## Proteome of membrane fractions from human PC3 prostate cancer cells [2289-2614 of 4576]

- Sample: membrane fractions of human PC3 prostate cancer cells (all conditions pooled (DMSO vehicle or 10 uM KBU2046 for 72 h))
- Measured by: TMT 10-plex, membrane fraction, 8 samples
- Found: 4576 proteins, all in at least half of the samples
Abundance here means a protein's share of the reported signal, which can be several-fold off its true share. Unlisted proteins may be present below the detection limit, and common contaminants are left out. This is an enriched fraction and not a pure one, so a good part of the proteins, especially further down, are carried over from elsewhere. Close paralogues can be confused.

| gene | name | share (ppm) |
| --- | --- | --- |
| MCM3AP | Germinal-center associated nuclear protein | 110 |
| ACTR2 | Actin-related protein 2 | 110 |
| SUN1 | SUN domain-containing protein 1 | 110 |
| RPS23 | Small ribosomal subunit protein uS12 | 110 |
| GNB4 | Guanine nucleotide-binding protein subunit beta-4 | 110 |
| HSBP1 | Heat shock factor-binding protein 1 | 110 |
| NFXL1 | NF-X1-type zinc finger protein NFXL1 | 110 |
| FECH | Ferrochelatase, mitochondrial | 110 |
| UTP15 | U3 small nucleolar RNA-associated protein 15 homolog | 110 |
| PRXL2B | Prostamide/prostaglandin F synthase | 110 |
| NDUFB7 | NADH dehydrogenase [ubiquinone] 1 beta subcomplex subunit 7 | 110 |
| POLR2B | DNA-directed RNA polymerase II subunit RPB2 | 110 |
| PIP5K1A | Phosphatidylinositol 4-phosphate 5-kinase type-1 alpha | 110 |
| DHRS7B | Dehydrogenase/reductase SDR family member 7B | 110 |
| PALLD | Palladin | 110 |
| STAT1 | Signal transducer and activator of transcription 1-alpha/beta | 110 |
| METTL13 | eEF1A lysine and N-terminal methyltransferase | 110 |
| PPP1R10 | Serine/threonine-protein phosphatase 1 regulatory subunit 10 | 110 |
| ICAM1 | Intercellular adhesion molecule 1 | 110 |
| AFG1L | AFG1-like ATPase | 110 |
| ATP11C | Phospholipid-transporting ATPase IG | 110 |
| CYB5A | Cytochrome b5 | 110 |
| FRMD6 | FERM domain-containing protein 6 | 110 |
| CSRP1 | Cysteine and glycine-rich protein 1 | 110 |
| TNKS1BP1 | 182 kDa tankyrase-1-binding protein | 110 |
| PTPA | Serine/threonine-protein phosphatase 2A activator | 110 |
| PPID | Peptidyl-prolyl cis-trans isomerase D | 110 |
| CNOT10 | CCR4-NOT transcription complex subunit 10 | 110 |
| PLGRKT | Plasminogen receptor (KT) | 110 |
| CMSS1 | Protein CMSS1 | 110 |
| EIF3K | Eukaryotic translation initiation factor 3 subunit K | 110 |
| HDGFL2 | Hepatoma-derived growth factor-related protein 2 | 110 |
| SLC25A29 | Mitochondrial basic amino acids transporter | 110 |
| SH3GL1 | Endophilin-A2 | 110 |
| NIT2 | Omega-amidase NIT2 | 110 |
| AKR7A2 | Aflatoxin B1 aldehyde reductase member 2 | 110 |
| GSTM3 | Glutathione S-transferase Mu 3 | 110 |
| UTP4 | U3 small nucleolar RNA-associated protein 4 homolog | 110 |
| KIFBP | KIF-binding protein | 100 |
| ATP6V1A | V-type proton ATPase catalytic subunit A | 100 |
| SYPL1 | Synaptophysin-like protein 1 | 100 |
| TMUB2 | Transmembrane and ubiquitin-like domain-containing protein 2 | 100 |
| FMR1 | Fragile X messenger ribonucleoprotein 1 | 100 |
| PTPN2 | Tyrosine-protein phosphatase non-receptor type 2 | 100 |
| PEX11B | Peroxisomal membrane protein 11B | 100 |
| ITFG1 | T-cell immunomodulatory protein | 100 |
| SYTL2 | Synaptotagmin-like protein 2 | 100 |
| DSTN | Destrin | 100 |
| EIF4A2 | Eukaryotic initiation factor 4A-II | 100 |
| CTHRC1 | Collagen triple helix repeat-containing protein 1 | 100 |
| ILKAP | Integrin-linked kinase-associated serine/threonine phosphatase 2C | 100 |
| APOBEC3C | DNA dC->dU-editing enzyme APOBEC-3C | 100 |
| SKP1 | S-phase kinase-associated protein 1 | 100 |
| F11R | Junctional adhesion molecule A | 100 |
| AIP | AH receptor-interacting protein | 100 |
| WAC | WW domain-containing adapter protein with coiled-coil | 100 |
| PLIN4 | Perilipin-4 | 100 |
| CPSF6 | Cleavage and polyadenylation specificity factor subunit 6 | 100 |
| OTULINL | Inactive ubiquitin thioesterase OTULINL | 100 |
| WDR82 | WD repeat-containing protein 82 | 100 |
| XRN1 | 5'-3' exoribonuclease 1 | 100 |
| CSPG4 | Chondroitin sulfate proteoglycan 4 | 100 |
| RBFA | Putative ribosome-binding factor A, mitochondrial | 100 |
| SIKE1 | Suppressor of IKBKE 1 | 100 |
| P4HTM | Transmembrane prolyl 4-hydroxylase | 100 |
| RAB2B | Ras-related protein Rab-2B | 100 |
| MTMR10 | Myotubularin-related protein 10 | 100 |
| GRHPR | Glyoxylate reductase/hydroxypyruvate reductase | 100 |
| FSTL1 | Follistatin-related protein 1 | 100 |
| BPHL | Serine hydrolase BPHL | 100 |
| PPP1R8 | Nuclear inhibitor of protein phosphatase 1 | 100 |
| ARPC5L | Actin-related protein 2/3 complex subunit 5-like protein | 100 |
| ZMIZ1 | Zinc finger MIZ domain-containing protein 1 | 100 |
| KHDRBS3 | KH domain-containing, RNA-binding, signal transduction-associated protein 3 | 100 |
| SYNJ1 | Synaptojanin-1 | 100 |
| ITSN1 | Intersectin-1 | 100 |
| MGRN1 | E3 ubiquitin-protein ligase MGRN1 | 100 |
| UBXN4 | UBX domain-containing protein 4 | 100 |
| PCYOX1L | Prenylcysteine oxidase 1-like | 100 |
| MED23 | Mediator of RNA polymerase II transcription subunit 23 | 100 |
| NDUFA3 | NADH dehydrogenase [ubiquinone] 1 alpha subcomplex subunit 3 | 100 |
| YIPF4 | Protein YIPF4 | 100 |
| MPP2 | MAGUK p55 subfamily member 2 | 100 |
| UPF2 | Regulator of nonsense transcripts 2 | 100 |
| SERPINB7 | Serpin B7 | 100 |
| ADIRF | Adipogenesis regulatory factor | 100 |
| DNAJC7 | DnaJ homolog subfamily C member 7 | 100 |
| GULP1 | PTB domain-containing engulfment adapter protein 1 | 100 |
| PLXNA2 | Plexin-A2 | 100 |
| RPL29 | Large ribosomal subunit protein eL29 | 100 |
| MNAT1 | CDK-activating kinase assembly factor MAT1 | 100 |
| CYP27A1 | Sterol 26-hydroxylase, mitochondrial | 100 |
| CCDC124 | Coiled-coil domain-containing protein 124 | 100 |
| SAMD4A | Protein Smaug homolog 1 | 100 |
| PAPOLA | Poly(A) polymerase alpha | 100 |
| TMEM70 | Transmembrane protein 70, mitochondrial | 100 |
| MRPL16 | Large ribosomal subunit protein uL16m | 100 |
| MTCL2 | Microtubule cross-linking factor 2 | 100 |
| SLC16A7 | Monocarboxylate transporter 2 | 100 |
| NME2 | Nucleoside diphosphate kinase B | 100 |
| EXOC3 | Exocyst complex component 3 | 100 |
| ABCF3 | ATP-binding cassette sub-family F member 3 | 100 |
| PNPLA2 | Patatin-like phospholipase domain-containing protein 2 | 100 |
| ANTXR2 | Anthrax toxin receptor 2 | 100 |
| CHST14 | Carbohydrate sulfotransferase 14 | 100 |
| ZC3H14 | Zinc finger CCCH domain-containing protein 14 | 100 |
| MRPL23 | Large ribosomal subunit protein uL23m | 100 |
| RECQL5 | ATP-dependent DNA helicase Q5 | 100 |
| NUMB | Protein numb homolog | 100 |
| AFTPH | Aftiphilin | 100 |
| SRA1 | Steroid receptor RNA activator 1 | 100 |
| CBX5 | Chromobox protein homolog 5 | 100 |
| SUOX | Sulfite oxidase, mitochondrial | 100 |
| MED1 | Mediator of RNA polymerase II transcription subunit 1 | 100 |
| OSBPL6 | Oxysterol-binding protein-related protein 6 | 100 |
| BCAT2 | Branched-chain-amino-acid aminotransferase, mitochondrial | 100 |
| RSF1 | Remodeling and spacing factor 1 | 100 |
| HTATSF1 | 17S U2 SnRNP complex component HTATSF1 | 100 |
| MRPL42 | Large ribosomal subunit protein mL42 | 100 |
| SLC35F2 | Solute carrier family 35 member F2 | 100 |
| SENP3 | Sentrin-specific protease 3 | 100 |
| GLRX5 | Glutaredoxin-related protein 5, mitochondrial | 99 |
| ENDOD1 | Endonuclease domain-containing 1 protein | 99 |
| TBCA | Tubulin-specific chaperone A | 99 |
| MYCBP2 | E3 ubiquitin-protein ligase MYCBP2 | 99 |
| RNF40 | E3 ubiquitin-protein ligase BRE1B | 99 |
| TXN | Thioredoxin | 99 |
| TMX4 | Thioredoxin-related transmembrane protein 4 | 99 |
| RFC4 | Replication factor C subunit 4 | 99 |
| PDSS1 | All trans-polyprenyl-diphosphate synthase PDSS1 | 99 |
| SYNGR2 | Synaptogyrin-2 | 99 |
| PTDSS2 | Phosphatidylserine synthase 2 | 98 |
| INPPL1 | Phosphatidylinositol 3,4,5-trisphosphate 5-phosphatase 2 | 98 |
| METTL9 | Protein-L-histidine N-pros-methyltransferase | 98 |
| EMC7 | Endoplasmic reticulum membrane protein complex subunit 7 | 98 |
| SLC25A25 | Mitochondrial adenyl nucleotide antiporter SLC25A25 | 98 |
| TPBG | Trophoblast glycoprotein | 98 |
| GPX4 | Phospholipid hydroperoxide glutathione peroxidase GPX4 | 98 |
| COQ6 | Ubiquinone biosynthesis monooxygenase COQ6, mitochondrial | 98 |
| MYCBP | c-Myc-binding protein | 98 |
| LAMA3 | Laminin subunit alpha-3 | 98 |
| HMGN4 | High mobility group nucleosome-binding domain-containing protein 4 | 98 |
| MTFMT | Methionyl-tRNA formyltransferase, mitochondrial | 98 |
| EIF3F | Eukaryotic translation initiation factor 3 subunit F | 98 |
| CDK5RAP1 | Mitochondrial tRNA methylthiotransferase CDK5RAP1 | 98 |
| SREK1 | Splicing regulatory glutamine/lysine-rich protein 1 | 98 |
| HINT2 | Adenosine 5'-monophosphoramidase HINT2 | 98 |
| ACAD8 | Isobutyryl-CoA dehydrogenase, mitochondrial | 98 |
| RELN | Reelin | 98 |
| TIMM21 | Mitochondrial import inner membrane translocase subunit Tim21 | 98 |
| ST7 | Suppressor of tumorigenicity 7 protein | 98 |
| SLCO4A1 | Solute carrier organic anion transporter family member 4A1 | 98 |
| LCP1 | Plastin-2 | 98 |
| DNAJB14 | DnaJ homolog subfamily B member 14 | 97 |
| RAB4A | Ras-related protein Rab-4A | 97 |
| RRAS | Ras-related protein R-Ras | 97 |
| MRPL30 | Large ribosomal subunit protein uL30m | 97 |
| COQ8B | Atypical kinase COQ8B, mitochondrial | 97 |
| SQLE | Squalene monooxygenase | 97 |
| PSMB2 | Proteasome subunit beta type-2 | 97 |
| FAM114A2 | Protein FAM114A2 | 97 |
| HSD17B11 | Estradiol 17-beta-dehydrogenase 11 | 97 |
| TMEM126A | Transmembrane protein 126A | 96 |
| GOLM1 | Golgi membrane protein 1 | 96 |
| GIT2 | ARF GTPase-activating protein GIT2 | 96 |
| SRPK1 | SRSF protein kinase 1 | 96 |
| DDX50 | ATP-dependent RNA helicase DDX50 | 96 |
| ZFPL1 | Zinc finger protein-like 1 | 96 |
| TMCC1 | Transmembrane and coiled-coil domains protein 1 | 96 |
| MBLAC2 | Acyl-coenzyme A thioesterase MBLAC2 | 96 |
| DHX37 | Probable ATP-dependent RNA helicase DHX37 | 95 |
| MYO18A | Unconventional myosin-XVIIIa | 95 |
| TPST1 | Protein-tyrosine sulfotransferase 1 | 95 |
| CNOT3 | CCR4-NOT transcription complex subunit 3 | 95 |
| FAR2 | Fatty acyl-CoA reductase 2 | 95 |
| SEC11C | Signal peptidase complex catalytic subunit SEC11C | 95 |
| INTS8 | Integrator complex subunit 8 | 95 |
| ARHGAP5 | Rho GTPase-activating protein 5 | 95 |
| TMEM237 | Transmembrane protein 237 | 95 |
| ADH5 | Alcohol dehydrogenase class-3 | 95 |
| CLU | Clusterin | 95 |
| NDUFA13 | NADH dehydrogenase [ubiquinone] 1 alpha subcomplex subunit 13 | 95 |
| PARK7 | Parkinson disease protein 7 | 95 |
| PPP1R9B | Neurabin-2 | 95 |
| UBE2M | NEDD8-conjugating enzyme Ubc12 | 95 |
| KNL1 | Outer kinetochore KNL1 complex subunit KNL1 | 95 |
| TPM3 | Tropomyosin alpha-3 chain | 95 |
| SLC38A2 | Sodium-coupled neutral amino acid symporter 2 | 95 |
| RBM17 | Splicing factor 45 | 95 |
| GTF2F1 | General transcription factor IIF subunit 1 | 95 |
| LAMC1 | Laminin subunit gamma-1 | 95 |
| KLHL13 | Kelch-like protein 13 | 94 |
| ATP13A3 | Polyamine-transporting ATPase 13A3 | 94 |
| LSM6 | U6 snRNA-associated Sm-like protein LSm6 | 94 |
| MFSD10 | Major facilitator superfamily domain-containing protein 10 | 94 |
| FYCO1 | FYVE and coiled-coil domain-containing protein 1 | 94 |
| GTPBP8 | GTP-binding protein 8 | 94 |
| DBNL | Drebrin-like protein | 94 |
| DCTN4 | Dynactin subunit 4 | 94 |
| NIFK | MKI67 FHA domain-interacting nucleolar phosphoprotein | 94 |
| RANBP1 | Ran-specific GTPase-activating protein | 94 |
| CNOT9 | CCR4-NOT transcription complex subunit 9 | 94 |
| NOSIP | Nitric oxide synthase-interacting protein | 94 |
| CDC27 | Cell division cycle protein 27 homolog | 94 |
| KCNMA1 | Calcium-activated potassium channel subunit alpha-1 | 93 |
| EIF1AX | Eukaryotic translation initiation factor 1A, X-chromosomal | 93 |
| ARMCX3 | Armadillo repeat-containing X-linked protein 3 | 93 |
| PHC2 | Polyhomeotic-like protein 2 | 93 |
| PAM16 | Mitochondrial import inner membrane translocase subunit TIM16 | 93 |
| ATG9A | Autophagy-related protein 9A | 93 |
| FAM177A1 | Protein FAM177A1 | 93 |
| MTCL1 | Microtubule cross-linking factor 1 | 93 |
| TOR1B | Torsin-1B | 93 |
| MT-ATP8 | ATP synthase F(0) complex subunit 8 | 93 |
| EXOC6B | Exocyst complex component 6B | 93 |
| TTC7B | Tetratricopeptide repeat protein 7B | 93 |
| MARCKSL1 | MARCKS-related protein | 93 |
| DNAAF10 | Dynein axonemal assembly factor 10 | 93 |
| ZDHHC13 | Palmitoyltransferase ZDHHC13 | 93 |
| SON | Protein SON | 92 |
| CTR9 | RNA polymerase-associated protein CTR9 homolog | 92 |
| TMEM205 | Transmembrane protein 205 | 92 |
| ITPA | Inosine triphosphate pyrophosphatase | 92 |
| CSTB | Cystatin-B | 92 |
| TYSND1 | Peroxisomal leader peptide-processing protease | 92 |
| L1RE1 | LINE-1 retrotransposable element ORF1 protein | 92 |
| ZCCHC17 | Zinc finger CCHC domain-containing protein 17 | 92 |
| SLC16A1 | Monocarboxylate transporter 1 | 92 |
| GTF2E1 | General transcription factor IIE subunit 1 | 92 |
| PARS2 | Probable proline--tRNA ligase, mitochondrial | 92 |
| PPA1 | Inorganic pyrophosphatase | 92 |
| CEP131 | Centrosomal protein of 131 kDa | 92 |
| EDEM2 | ER degradation-enhancing alpha-mannosidase-like protein 2 | 92 |
| CSTF2T | Cleavage stimulation factor subunit 2 tau variant | 92 |
| TPM4 | Tropomyosin alpha-4 chain | 92 |
| WRAP53 | Telomerase Cajal body protein 1 | 92 |
| FUT11 | GDP-fucose protein O-fucosyltransferase 4 | 91 |
| DENR | Density-regulated protein | 91 |
| TYW1 | S-adenosyl-L-methionine-dependent tRNA 4-demethylwyosine synthase TYW1 | 91 |
| MTA1 | Metastasis-associated protein MTA1 | 91 |
| PRELID3B | PRELI domain containing protein 3B | 91 |
| PPIL2 | RING-type E3 ubiquitin-protein ligase PPIL2 | 91 |
| ATP2C1 | Calcium-transporting ATPase type 2C member 1 | 91 |
| VPS26B | Vacuolar protein sorting-associated protein 26B | 91 |
| CHLSN | Protein cholesin | 91 |
| C2CD5 | C2 domain-containing protein 5 | 91 |
| STEAP3 | Metalloreductase STEAP3 | 91 |
| ALG5 | Dolichyl-phosphate beta-glucosyltransferase | 91 |
| COG5 | Conserved oligomeric Golgi complex subunit 5 | 91 |
| INTS10 | Integrator complex subunit 10 | 91 |
| MMAA | Methylmalonic aciduria type A protein, mitochondrial | 91 |
| BET1L | BET1-like protein | 91 |
| RPL7L1 | Ribosomal protein uL30-like | 91 |
| FAM210A | Protein FAM210A | 91 |
| AKAP11 | A-kinase anchor protein 11 | 90 |
| EMG1 | Ribosomal RNA small subunit methyltransferase NEP1 | 90 |
| THYN1 | Thymocyte nuclear protein 1 | 90 |
| GTPBP3 | 5-taurinomethyluridine-[tRNA] synthase subunit GTPB3, mitochondrial | 90 |
| STRIP1 | Striatin-interacting protein 1 | 90 |
| DECR2 | Peroxisomal 2,4-dienoyl-CoA reductase [(3E)-enoyl-CoA-producing] | 90 |
| GRAMD1A | Protein Aster-A | 90 |
| DHCR7 | 7-dehydrocholesterol reductase | 90 |
| BOLA1 | BolA-like protein 1 | 90 |
| KCTD5 | BTB/POZ domain-containing protein KCTD5 | 90 |
| MOXD1 | DBH-like monooxygenase protein 1 | 90 |
| DTYMK | Thymidylate kinase | 90 |
| HLA-A | HLA class I histocompatibility antigen, A alpha chain | 90 |
| PRC1 | Protein regulator of cytokinesis 1 | 90 |
| UTP25 | U3 small nucleolar RNA-associated protein 25 homolog | 90 |
| WDR44 | WD repeat-containing protein 44 | 90 |
| PPIC | Peptidyl-prolyl cis-trans isomerase C | 90 |
| TOM1 | Target of Myb1 membrane trafficking protein | 90 |
| MRM1 | rRNA methyltransferase 1, mitochondrial | 89 |
| MRPL20 | Large ribosomal subunit protein bL20m | 89 |
| ZNF830 | Zinc finger protein 830 | 89 |
| ACACA | Acetyl-CoA carboxylase 1 | 89 |
| ANAPC7 | Anaphase-promoting complex subunit 7 | 89 |
| RBIS | Ribosomal biogenesis factor | 89 |
| SURF6 | Surfeit locus protein 6 | 89 |
| ZCCHC8 | Zinc finger CCHC domain-containing protein 8 | 89 |
| INPP5F | Phosphatidylinositide phosphatase SAC2 | 89 |
| CHMP4B | Charged multivesicular body protein 4b | 89 |
| LRIG2 | Leucine-rich repeats and immunoglobulin-like domains protein 2 | 89 |
| UBE2E3 | Ubiquitin-conjugating enzyme E2 E3 | 88 |
| QSOX1 | Sulfhydryl oxidase 1 | 88 |
| WDR70 | WD repeat-containing protein 70 | 88 |
| CD320 | CD320 antigen | 88 |
| SCAMP1 | Secretory carrier-associated membrane protein 1 | 88 |
| CCDC50 | Coiled-coil domain-containing protein 50 | 88 |
| NEPRO | Nucleolus and neural progenitor protein | 88 |
| PIP4K2C | Phosphatidylinositol 5-phosphate 4-kinase type-2 gamma | 88 |
| CAPG | Macrophage-capping protein | 88 |
| GNL2 | Nucleolar GTP-binding protein 2 | 88 |
| EOGT | EGF domain-specific O-linked N-acetylglucosamine transferase | 88 |
| PFDN5 | Prefoldin subunit 5 | 88 |
| MEPCE | 7SK snRNA methylphosphate capping enzyme | 88 |
| HLA-C | HLA class I histocompatibility antigen, C alpha chain | 88 |
| PTBP2 | Polypyrimidine tract-binding protein 2 | 88 |
| MYO6 | Unconventional myosin-VI | 87 |
| DHTKD1 | 2-oxoadipate dehydrogenase complex component E1 | 87 |
| SEMA4B | Semaphorin-4B | 87 |
| WBP11 | WW domain-binding protein 11 | 87 |
| CRYBG1 | Beta/gamma crystallin domain-containing protein 1 | 87 |
| PPP1R12C | Protein phosphatase 1 regulatory subunit 12C | 87 |
| ITM2C | Integral membrane protein 2C | 87 |
| NKRF | NF-kappa-B-repressing factor | 87 |
| KIF23 | Kinesin-like protein KIF23 | 87 |
| HAS3 | Hyaluronan synthase 3 | 87 |
| LAMP2 | Lysosome-associated membrane glycoprotein 2 | 87 |
| MRPL2 | Large ribosomal subunit protein uL2m | 86 |
| CSNK1G1 | Casein kinase I isoform gamma-1 | 86 |
| PSMA2 | Proteasome subunit alpha type-2 | 86 |
| MTO1 | 5-taurinomethyluridine-[tRNA] synthase subunit MTO1, mitochondrial | 86 |
| RIDA | 2-iminobutanoate/2-iminopropanoate deaminase | 86 |
| FASTK | Fas-activated serine/threonine kinase | 86 |
| PES1 | Pescadillo homolog | 86 |
| FAM120C | Constitutive coactivator of PPAR-gamma-like protein 2 | 86 |
| WDR48 | WD repeat-containing protein 48 | 86 |
| ADARB1 | Double-stranded RNA-specific editase 1 | 86 |
| NOP14 | Nucleolar protein 14 | 86 |
| QTRT2 | Queuine tRNA-ribosyltransferase accessory subunit 2 | 86 |
| LCN2 | Neutrophil gelatinase-associated lipocalin | 86 |
| WASHC2A | WASH complex subunit 2A | 86 |
| MT-ND5 | NADH-ubiquinone oxidoreductase chain 5 | 86 |
| BAG6 | Large proline-rich protein BAG6 | 86 |
| PPT1 | Palmitoyl-protein thioesterase 1 | 86 |